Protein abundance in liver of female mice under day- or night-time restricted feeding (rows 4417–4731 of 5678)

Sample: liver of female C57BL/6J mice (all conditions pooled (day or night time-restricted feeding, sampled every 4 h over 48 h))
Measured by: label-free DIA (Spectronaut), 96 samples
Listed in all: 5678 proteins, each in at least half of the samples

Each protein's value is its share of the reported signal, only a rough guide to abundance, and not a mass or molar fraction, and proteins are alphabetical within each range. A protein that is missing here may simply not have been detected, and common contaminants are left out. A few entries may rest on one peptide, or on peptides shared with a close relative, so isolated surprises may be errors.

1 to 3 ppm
2310061I04Rik, RIKEN cDNA 2310061I04 gene [B8JJ66]
Abcc9, ATP-binding cassette sub-family C member 9 [P70170]
Abhd10, Palmitoyl-protein thioesterase ABHD10, mitochondrial [Q6PE15]
Ablim3, Actin-binding LIM protein 3 [Q69ZX8]
Abtb2, Ankyrin repeat and BTB/POZ domain-containing protein 2 [Q7TQI7]
Actbl2, Beta-actin-like protein 2 [Q8BFZ3]
Adgre5, Adhesion G protein-coupled receptor E5 [Q9Z0M6]
Aftph, Aftiphilin [Q80WT5]
Akt1, RAC-alpha serine/threonine-protein kinase [P31750]
Arap3, Arf-GAP with Rho-GAP domain, ANK repeat and PH domain-containing protein 3 [Q8R5G7]
Arfgap3, ADP-ribosylation factor GTPase-activating protein 3 [Q9D8S3]
Arhgef40, Rho guanine nucleotide exchange factor 40 [Q3UPH7]
Arih2, E3 ubiquitin-protein ligase ARIH2 [Q9Z1K6]
Armc8, Armadillo repeat-containing protein 8 [Q9DBR3]
AW551984, von Willebrand factor A domain-containing protein 5A [Q6P8K4]
Bax, Apoptosis regulator BAX [Q07813]
Bcam, Basal cell adhesion molecule [Q9R069]
Bcar1, Breast cancer anti-estrogen resistance protein 1 [Q61140]
Bcat2, Branched-chain-amino-acid aminotransferase, mitochondrial [O35855]
Bcl2l1, Bcl-2-like protein 1 [Q64373]
Bpifa3, BPI fold-containing family A member 3 [Q9D9J8]
Brk1, Protein BRICK1 [Q91VR8]
Cadm1, Cell adhesion molecule 1 [Q8R5M8]
Camk1, Calcium/calmodulin-dependent protein kinase type 1 [Q91YS8]
Camsap3, Calmodulin-regulated spectrin-associated protein 3 [Q80VC9]
Card6, Caspase recruitment domain family, member 6 [E9PWH2]
Cavin1, Caveolae-associated protein 1 [O54724]
Ccdc134, Coiled-coil domain-containing protein 134 [Q8C7V8]
Ccnyl1, Cyclin-Y-like protein 1 [D3YUJ3]
Cdc34, Ubiquitin-conjugating enzyme E2 R1 [Q8CFI2]
Cdc42ep4, Cdc42 effector protein 4 [Q9JM96]
Cdk12, Cyclin-dependent kinase 12 [Q14AX6]
Cdk13, Cyclin-dependent kinase 13 [Q69ZA1]
Cdkal1, Threonylcarbamoyladenosine tRNA methylthiotransferase [Q91WE6]
Cebpa, CCAAT/enhancer-binding protein alpha [P53566]
Chchd6, MICOS complex subunit Mic25 [Q91VN4]
Chka, Choline kinase alpha [O54804]
Cnn2, Calponin-2 [Q08093]
Cobl, Protein cordon-bleu [Q5NBX1]
Cog2, Conserved oligomeric Golgi complex subunit 2 [Q921L5]
Col6a6, Collagen alpha-6(VI) chain [Q8C6K9]
Commd5, COMM domain-containing protein 5 [Q8R395]
Copz2, Coatomer subunit zeta-2 [Q9JHH9]
Coq10a, Coenzyme Q-binding protein COQ10 homolog B, mitochondrial [A0A1W2P7G5]
Cox7a1, Cytochrome c oxidase subunit 7A1, mitochondrial [P56392]
Cpt1c, Palmitoyl thioesterase CPT1C [Q8BGD5]
Creb1, Cyclic AMP-responsive element-binding protein 1 [Q01147]
Ctbs, Di-N-acetylchitobiase [Q8R242]
Ctdnep1, CTD nuclear envelope phosphatase 1 [Q3TP92]
Cybc1, Cytochrome b-245 chaperone 1 [Q3TYS2]
Cyp2u1, Cytochrome P450 2U1 [Q9CX98]
D2hgdh, D-2-hydroxyglutarate dehydrogenase, mitochondrial [Q8CIM3]
Ddx20, Probable ATP-dependent RNA helicase DDX20 [Q9JJY4]
Ddx47, Probable ATP-dependent RNA helicase DDX47 [Q9CWX9]
Dlgap4, Disks large-associated protein 4 [B1AZP2]
Dnaaf5, Dynein axonemal assembly factor 5 [B9EJR8]
Dnah14, Dynein, axonemal, heavy chain 14 [A0A140LIJ4]
Dnajb2, DnaJ homolog subfamily B member 2 [Q9QYI5]
Dnajc30, DnaJ homolog subfamily C member 30, mitochondrial [P59041]
Dock10, Dedicator of cytokinesis protein 10 [Q8BZN6]
Dohh, Deoxyhypusine hydroxylase [Q99LN9]
Dpep1, Dipeptidase 1 [P31428]
Dpp8, Dipeptidyl peptidase 8 [Q80YA7]
Dusp12, Dual specificity protein phosphatase 12 [Q9D0T2]
Ear6, Ear6 protein [Q923L7]
Edc3, Enhancer of mRNA-decapping protein 3 [Q8K2D3]
Edem3, ER degradation-enhancing alpha-mannosidase-like protein 3 [Q2HXL6]
Egln1, Egl nine homolog 1 [Q91YE3]
Eipr1, EARP and GARP complex-interacting protein 1 [Q8K0G5]
Endod1, Endonuclease domain-containing 1 protein [Q8C522]
Enpp4, Bis(5'-adenosyl)-triphosphatase enpp4 [Q8BTJ4]
Eogt, EGF domain-specific O-linked N-acetylglucosamine transferase [Q8BYW9]
Erbb3, Receptor tyrosine-protein kinase erbB-3 [Q61526]
Eri3, ERI1 exoribonuclease 3 [Q8C460]
Esam, Endothelial cell-selective adhesion molecule [Q925F2]
Etnk1, Ethanolamine kinase 1 [Q9D4V0]
Exoc3l2, Exocyst complex component 3-like 2 [D3YUP5]
Fam107b, Protein FAM107B [Q3TGF2]
Fam120c, Constitutive coactivator of PPAR-gamma-like protein 2 [Q8C3F2]
Fbxl8, F-box/LRR-repeat protein 8 [Q8CIG9]
Fbxo30, F-box only protein 30 [Q8BJL1]
Fen1, Flap endonuclease 1 [P39749]
Fgd6, FYVE, RhoGEF and PH domain-containing protein 6 [Q69ZL1]
Fgl1, Fibrinogen-like protein 1 [A0A0R4J0E1]
Fhip1b, FHF complex subunit HOOK-interacting protein 1B [Q3U2I3]
Fhl3, Four and a half LIM domains protein 3 [Q9R059]
Fkbp9, Peptidyl-prolyl cis-trans isomerase FKBP9 [Q9Z247]
Flt4, Vascular endothelial growth factor receptor 3 [P35917]
Fmr1, Fragile X messenger ribonucleoprotein 1 [D3Z6U8]
Fnbp1, Formin-binding protein 1 [Q80TY0]
Fpgs, Folylpolyglutamate synthase, mitochondrial [P48760]
Fyb1, FYN-binding protein 1 [O35601]
Gabarap, Gamma-aminobutyric acid receptor-associated protein [Q9DCD6]
Gabpa, GA-binding protein alpha chain [Q00422]
Gatc, Glutamyl-tRNA(Gln) amidotransferase subunit C, mitochondrial [Q8CBY0]
Gbp3, Guanylate-binding protein 3 [Q61107]
Gca, Grancalcin [Q8VC88]
Gdpgp1, GDP-D-glucose phosphorylase 1 [Q3TLS3]
Gga2, ADP-ribosylation factor-binding protein GGA2 [Q6P5E6]
Ghdc, GH3 domain-containing protein [Q99J23]
Glmn, Glomulin [Q8BZM1]
Glt1d1, Glycosyltransferase 1 domain-containing protein 1 [A4FUP9]
Gm12250, Interferon-gamma-inducible GTPase 10 [Q0GUM3]
Gm4832, Small ribosomal subunit protein eS24 [Q3UTE1]
Gnl3, Guanine nucleotide-binding protein-like 3 [Q8CI11]
Golt1a, Vesicle transport protein GOT1A [Q9DCQ3]
Gprc5c, G-protein coupled receptor family C group 5 member C [Q8K3J9]
Grk2, Beta-adrenergic receptor kinase 1 [Q99MK8]
Gtf3c2, General transcription factor 3C polypeptide 2 [D3Z7I0]
H2-T23, H-2 class I histocompatibility antigen, D-37 alpha chain [P06339]
H2ac20/Hist2h2aa1, Histone H2A type 2-C [Q64523]
H2rsp, HAI-2 related small peptide [Q8K403]
Heatr6, HEAT repeat-containing protein 6 [Q6P1G0]
Hgfac, Hepatocyte growth factor activator serine protease [Q9R098]
Hgh1, Protein HGH1 homolog [Q8C3I8]
Hgsnat, Heparan-alpha-glucosaminide N-acetyltransferase [Q3UDW8]
Hook1, Protein Hook homolog 1 [Q8BIL5]
Icmt, Protein-S-isoprenylcysteine O-methyltransferase [Q9EQK7]
Ifi211, Interferon-activable protein 211 [P0DOV1]
Igkv5-39, Immunoglobulin kappa variable 5-39 [A0A075B5M7]
Ikbkg, NF-kappa-B essential modulator [O88522]
Il6st, Interleukin-6 receptor subunit beta [Q00560]
IntS13, Integrator complex subunit 13 [Q8QZV7]
Ints6, Integrator complex subunit 6 [Q6PCM2]
Irf2bp2, Interferon regulatory factor 2-binding protein 2 [E9Q1P8]
Irf2bpl, Probable E3 ubiquitin-protein ligase IRF2BPL [Q8K3X4]
Itga8, Integrin alpha-8 [A2ARA8]
Itga9, Integrin alpha-9 [B8JK39]
Itih3, Inter-alpha-trypsin inhibitor heavy chain H3 [Q61704]
Jagn1, Protein jagunal homolog 1 [Q5XKN4]
Jchain, Immunoglobulin J chain [P01592]
Kalrn, Kalirin, RhoGEF kinase [D3Z4R2]
Klhdc4, Kelch domain-containing protein 4 [Q921I2]
Lemd2, LEM domain-containing protein 2 [Q6DVA0]
Lemd3, Inner nuclear membrane protein Man1 [Q9WU40]
Leo1, RNA polymerase-associated protein LEO1 [Q5XJE5]
Lgalsl, Galectin-related protein [Q8VED9]
Limd1, LIM domain-containing protein 1 [Q9QXD8]
Lpin1, Phosphatidate phosphatase LPIN1 [Q91ZP3]
Lyrm2, LYR motif-containing protein 2 [Q8R033]
Lyz2, Lysozyme C-2 [P08905]
Map2k6, Dual specificity mitogen-activated protein kinase kinase 6 [P70236]
Map4k5, Mitogen-activated protein kinase kinase kinase kinase 5 [Q8BPM2]
Marchf6, E3 ubiquitin-protein ligase MARCHF6 [Q6ZQ89]
Mars2, Methionine--tRNA ligase, mitochondrial [Q499X9]
Mblac2, Acyl-coenzyme A thioesterase MBLAC2 [Q8BL86]
Mbnl1, Muscleblind like splicing regulator 1 [A0A0A6YVV8]
Mcam, Cell surface glycoprotein MUC18 [Q8R2Y2]
Mcm2, DNA replication licensing factor MCM2 [P97310]
Mcm4, DNA replication licensing factor MCM4 [P49717]
Mcrip2, MAPK regulated corepressor interacting protein 2 [Q9CQB2]
Mettl16, RNA N(6)-adenosine-methyltransferase METTL16 [Q9CQG2]
Mfsd3, Major facilitator superfamily domain-containing protein 3 [Q5U419]
Micu1, Calcium uptake protein 1, mitochondrial [Q8VCX5]
Mindy3, Ubiquitin carboxyl-terminal hydrolase MINDY-3 [Q9CV28]
Mink1, non-specific serine/threonine protein kinase [Q5SXG1]
Mkrn2, E3 ubiquitin-protein ligase makorin-2 [Q9ERV1]
Mlkl, Mixed lineage kinase domain-like protein [Q9D2Y4]
Mlx, Max-like protein X [O08609]
Mon1a, Vacuolar fusion protein MON1 homolog A [Q6PDG8]
Mpeg1, Macrophage-expressed gene 1 protein [A1L314]
Mrpl1, Large ribosomal subunit protein uL1m [Q99N96]
Mtatp6, ATP synthase F(0) complex subunit a [P00848]
Mtfr1, Mitochondrial fission regulator 1 [Q99MB2]
Mtmr1, Phosphatidylinositol-3-phosphate phosphatase MTMR1 [Q9Z2C4]
Mtmr2, Phosphatidylinositol-3,5-bisphosphate 3-phosphatase MTMR2 [Q9Z2D1]
Mto1, 5-taurinomethyluridine-[tRNA] synthase subunit MTO1, mitochondrial [Q923Z3]
Mtx3, Metaxin [D3YTP3]
Muc16, Mucin 16 [A0A140LJ72]
Mycbp2, E3 ubiquitin-protein ligase MYCBP2 [F6SMY7]
Myo7a, Unconventional myosin-VIIa [P97479]
Myof, Myoferlin [Q69ZN7]
Nanp, N-acylneuraminate-9-phosphatase [Q9CPT3]
Nav2, Neuron navigator 2 [V9GXT3]
Ncbp3, Nuclear cap-binding protein subunit 3 [Q8BZR9]
Ncf2, Neutrophil cytosol factor 2 [O70145]
Ncor2, Nuclear receptor corepressor 2 [Q9WU42]
ND2, NADH-ubiquinone oxidoreductase chain 2 [A0A075DCF9]
Nelfb, Negative elongation factor B [Q8C4Y3]
Neo1, Neogenin [E9QK04]
Nfic, Nuclear factor 1 C-type [P70255]
Nfix, Nuclear factor 1 X-type [P70257]
Ngef, Ephexin-1 [Q8CHT1]
Niban2, Protein Niban 2 [Q8R1F1]
Ninj1, Ninjurin-1 [O70131]
Nol8, Nucleolar protein 8 [Q3UHX0]
Npr1, Atrial natriuretic peptide receptor 1 [P18293]
Nt5dc3, 5'-nucleotidase domain-containing protein 3 [Q3UHB1]
Oga, Protein O-GlcNAcase [Q9EQQ9]
Osbpl2, Oxysterol-binding protein-related protein 2 [Q8BX94]
P01756, Ig heavy chain V region MOPC 104E
Pakap, PALM2-AKAP2 fusion protein [O54931]
Patj, InaD-like protein [Q63ZW7]
Patl1, Protein PAT1 homolog 1 [Q3TC46]
Pcif1, mRNA (2'-O-methyladenosine-N(6)-)-methyltransferase [P59114]
Pcmtd2, Protein-L-isoaspartate O-methyltransferase domain-containing protein 2 [Q8BHD8]
Pdcl, Phosducin-like protein [Q9DBX2]
Pdcl3, Phosducin-like protein 3 [Q8BVF2]
Pdlim7, PDZ and LIM domain protein 7 [Q3TJD7]
Pdzd8, PDZ domain-containing protein 8 [B9EJ80]
Pex10, Peroxisome biogenesis factor 10 [B1AUE5]
Phaf1, Phagosome assembly factor 1 [Q922R1]
Phlda1, Pleckstrin homology-like domain family A member 1 [Q62392]
Pigo, GPI ethanolamine phosphate transferase 3, catalytic subunit [Q9JJI6]
Pih1d1, PIH1 domain-containing protein 1 [Q9CQJ2]
Plcl2, Inactive phospholipase C-like protein 2 [Q8K394]
Plod1, Procollagen-lysine,2-oxoglutarate 5-dioxygenase 1 [Q9R0E2]
Poglut1, Protein O-glucosyltransferase 1 [Q8BYB9]
Polb, DNA polymerase beta [Q8K409]
Polr2i, DNA-directed RNA polymerase II subunit RPB9 [P60898]
Polr2l, DNA-directed RNA polymerases I, II, and III subunit RPABC5 [P62876]
Ppcdc, Phosphopantothenoylcysteine decarboxylase [Q8BZB2]
Ppie, Peptidyl-prolyl cis-trans isomerase E [Q9QZH3]
Ppil2, RING-type E3 ubiquitin-protein ligase PPIL2 [Q9D787]
Ppp1r2, Protein phosphatase inhibitor 2 [Q9DCL8]
Ppp2r2d, Serine/threonine-protein phosphatase 2A 55 kDa regulatory subunit B delta isoform [Q925E7]
Ppp2r5c, MKIAA0044 protein [Q6ZQK4]
Ppp4r2, Serine/threonine-protein phosphatase 4 regulatory subunit 2 [Q0VGB7]
Prkca, Protein kinase C [Q4VA93]
Prkci, Protein kinase C iota type [Q62074]
Prlr, Prolactin receptor [G3UVW6]
Prp4k, Serine/threonine-protein kinase PRP4 homolog [Q61136]
Prpf38b, Pre-mRNA-splicing factor 38B [Q80SY5]
Prps2, Ribose-phosphate pyrophosphokinase 2 [Q9CS42]
Psmg3, Proteasome assembly chaperone 3 [Q9CZH3]
Ptpn12, Tyrosine-protein phosphatase non-receptor type 12 [P35831]
Pwp1, Periodic tryptophan protein 1 homolog [Q99LL5]
Pxk, PX domain-containing protein kinase-like protein [Q8BX57]
Pyroxd2, Pyridine nucleotide-disulfide oxidoreductase domain-containing protein 2 [Q3U4I7]
Q9CRC3, UPF0235 protein C15orf40 homolog
Rab3ip, Rab-3A-interacting protein [Q68EF0]
Rabac1, Prenylated Rab acceptor protein 1 [Q9Z0S9]
Rap2a, Ras-related protein Rap-2a [Q80ZJ1]
Rbck1, RanBP-type and C3HC4-type zinc finger-containing protein 1 [Q9WUB0]
Rcn1, Reticulocalbin-1 [Q05186]
Reps2, RalBP1-associated Eps domain-containing protein 2 [Q80XA6]
Rexo4, RNA exonuclease 4 [Q6PAQ4]
Rfc4, Replication factor C subunit 4 [Q99J62]
Rfk, Riboflavin kinase [Q8CFV9]
Rin3, Ras and Rab interactor 3 [P59729]
Rint1, RAD50-interacting protein 1 [Q8BZ36]
Riox2, Ribosomal oxygenase 2 [Q8CD15]
Rmnd5a, E3 ubiquitin-protein ligase RMND5A [Q80YQ8]
Rpap1, RNA polymerase II-associated protein 1 [Q80TE0]
Rpia, Ribose-5-phosphate isomerase [P47968]
Rps6ka3, Ribosomal protein S6 kinase alpha-3 [P18654]
Rrm1, Ribonucleoside-diphosphate reductase large subunit [P07742]
Rrs1, Ribosome biogenesis regulatory protein homolog [Q9CYH6]
RtcA, RNA 3'-terminal phosphate cyclase [Q9D7H3]
S1pr1, Sphingosine 1-phosphate receptor 1 [O08530]
Sat2, Thialysine N-epsilon-acetyltransferase [Q6P8J2]
Saysd1, SAYSvFN domain-containing protein 1 [Q8K190]
Seh1l, Nucleoporin SEH1 [Q8R2U0]
Sema4g, Semaphorin-4G [Q9WUH7]
Serinc1, Serine incorporator 1 [Q9QZI8]
Slc10a5, Sodium/bile acid cotransporter 5 [Q5PT54]
Slc12a2, Solute carrier family 12 member 2 [P55012]
Slc25a40, Mitochondrial glutathione transporter SLC25A40 [Q8BGP6]
Slc30a9, Proton-coupled zinc antiporter SLC30A9, mitochondrial [Q5IRJ6]
Slc43a1, Large neutral amino acids transporter small subunit 3 [Q8BSM7]
Slc47a1, Multidrug and toxin extrusion protein 1 [Q8K0H1]
Slc7a6os, Probable RNA polymerase II nuclear localization protein SLC7A6OS [Q7TPE5]
Snf8, Vacuolar-sorting protein SNF8 [Q9CZ28]
Snx7, Sorting nexin-7 [Q9CY18]
Sos1, Son of sevenless homolog 1 [Q62245]
Spast, Spastin [Q9QYY8]
Spg11, Spatacsin [Q3UHA3]
Sptlc1, Serine palmitoyltransferase 1 [O35704]
Ssu72, RNA polymerase II subunit A C-terminal domain phosphatase SSU72 [Q9CY97]
Stard13, StAR-related lipid transfer protein 13 [Q923Q2]
Stard4, StAR-related lipid transfer protein 4 [Q99JV5]
Stk3, Serine/threonine-protein kinase 3 [Q9JI10]
Stx18, Syntaxin-18 [Q8VDS8]
Sult5a1, Sulfotransferase [O35402]
Sumf2, Inactive C-alpha-formylglycine-generating enzyme 2 [Q8BPG6]
Supt4h1a/Supt4h1b, Transcription elongation factor SPT4-A [P63271]
Taf6, Transcription initiation factor TFIID subunit 6 [Q62311]
Tamm41, Phosphatidate cytidylyltransferase, mitochondrial [Q3TUH1]
Tarbp2, RISC-loading complex subunit TARBP2 [P97473]
Tbcc, Tubulin-specific chaperone C [A0A0R4J0M1]
Tbl1xr1, F-box-like/WD repeat-containing protein TBL1XR1 [Q8BHJ5]
Tcf25, Ribosome quality control complex subunit TCF25 [Q8R3L2]
Tdrp, Testis development-related protein [Q8C5P7]
Thnsl1, Threonine synthase-like 1 [Q8BH55]
Thoc6, THO complex subunit 6 homolog [Q5U4D9]
Tigar, Fructose-2,6-bisphosphatase TIGAR [Q8BZA9]
Tk2, Thymidine kinase 2, mitochondrial [Q9R088]
Tmem129, E3 ubiquitin-protein ligase TM129 [Q8K304]
Tmem150a, Transmembrane protein 150A [Q91WN2]
Tmem209, Transmembrane protein 209 [Q8BRG8]
Tmem223, Transmembrane protein 223 [Q9CQE2]
Tom1l1, TOM1-like protein 1 [Q923U0]
Tprg1l, Tumor protein p63-regulated gene 1-like protein [Q9DBS2]
Trex1, Three-prime repair exonuclease 1 [Q91XB0]
Trim12c, Tripartite motif-containing 12C [D3Z3L3]
Trmt1l, tRNA (guanine(27)-N(2))-dimethyltransferase [A2RSY6]
Tsr1, Pre-rRNA-processing protein TSR1 homolog [Q5SWD9]
Tut4, Terminal uridylyltransferase 4 [B2RX14]
Txlng, Gamma-taxilin [Q8BHN1]
Ubac1, Ubiquitin-associated domain-containing protein 1 [Q8VDI7]
Ube2f, NEDD8-conjugating enzyme UBE2F [Q9CY34]
Umad1, UMAP1-MVP12 associated (UMA) domain containing 1 [E0CX23]
Upf3b, UPF3 regulator of nonsense transcripts homolog B (yeast) [Q3ULL6]
Urgcp, Up-regulator of cell proliferation [Q5NCI0]
Utp4, U3 small nucleolar RNA-associated protein 4 homolog [Q8R2N2]
Vps26c, Vacuolar protein sorting-associated protein 26C [O35075]
Wars2, Tryptophan--tRNA ligase, mitochondrial [Q9CYK1]
Wdr18, WD repeat-containing protein 18 [Q4VBE8]
Wdr44, WD repeat-containing protein 44 [Q6NVE8]
Wdr45b, WD repeat domain phosphoinositide-interacting protein 3 [Q9CR39]
Wdr48, WD repeat-containing protein 48 [Q8BH57]
Wdr73, Integrator complex assembly factor WDR73 [Q9CWR1]
Xpo4, Exportin-4 [Q9ESJ0]
Zc3h4, Zinc finger CCCH domain-containing protein 4 [Q6ZPZ3]
Zmynd8, Zinc finger, MYND-type containing 8 [A2A483]